Equus caballus DSG2 – desmoglein 2

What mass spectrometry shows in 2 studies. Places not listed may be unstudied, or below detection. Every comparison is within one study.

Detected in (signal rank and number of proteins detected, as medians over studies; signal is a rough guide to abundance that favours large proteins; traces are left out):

• left atrium: no. 1000 of 4500 (1 study)
• right atrium: no. 1100 of 4800 (1 study)
• right ventricle: no. 1300 of 4600 (1 study)
• left ventricle: no. 1400 of 4500 (1 study)

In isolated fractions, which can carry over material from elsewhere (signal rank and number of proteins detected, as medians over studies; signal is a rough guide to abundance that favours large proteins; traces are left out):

• blood plasma, depleted of abundant proteins: no. 140 of 930 (1 study)